## Caenorhabditis elegans nsy-4, Neuronal SYmmetry

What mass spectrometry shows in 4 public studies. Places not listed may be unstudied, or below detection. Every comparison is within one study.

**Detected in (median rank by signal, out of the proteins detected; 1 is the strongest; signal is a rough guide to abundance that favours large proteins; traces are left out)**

whole organism  rank 2900 of 5200 (2 studies, 2200 to 3600)
whole animal  rank 3300 of 6000 (1 study)

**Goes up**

insoluble protein aggregates from Caenorhabditis elegans | day 6 vs day 0, wild type | quantified only in wt D6 (n=3)